== Caenorhabditis elegans inx-3 Innexin-3 ==

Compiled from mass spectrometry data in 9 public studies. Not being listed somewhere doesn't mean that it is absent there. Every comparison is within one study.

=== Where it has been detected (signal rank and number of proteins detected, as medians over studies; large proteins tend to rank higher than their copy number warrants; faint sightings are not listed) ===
• whole organism	#2000 of 4200 (4 studies, 410 to 3100)
• whole animal	#3700 of 6000 (1 study)
• young adult	#3600 of 5400 (1 study)

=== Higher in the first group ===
• day 6 vs day 0, wild type [insoluble protein aggregates from Caenorhabditis elegans]: 2.7x (n=3)
• ufd-3 mutant vs wild type [whole Caenorhabditis elegans worms]: 3.4x (n=3)
• day 5 vs day 1 of adulthood, wild type [whole adult C. elegans worms]: 2.1x (n=4)
• day 15 vs day 1 of adulthood, wild type [whole adult C. elegans worms]: 2.4x (n=4)
• ncl-1 RNAi vs control RNAi at adult day 2 [whole adult Caenorhabditis elegans worms fed E. coli HT115]: 2.2x (n=5)
• adult day 12 vs adult day 2, both control RNAi [whole adult Caenorhabditis elegans worms fed E. coli HT115]: 2.7x (n=5)
• cisplatin (300 ug/ml, 6 h) vs untreated, in sek-1 mutants [1-day-old adult Caenorhabditis elegans sek-1 mutant worms]: 1.8x (n=4)

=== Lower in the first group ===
• daf-2(e1370) vs wild type, both at day 15 of adulthood [whole adult C. elegans worms]: 1.7x (n=4)

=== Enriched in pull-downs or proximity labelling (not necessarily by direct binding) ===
• SUTU-7::TurboID pull-down vs rab-3 promoter TurboID control pull-down [streptavidin pull-downs from whole-worm lysates of Caenorhabditis elegans]: 67x (n=3)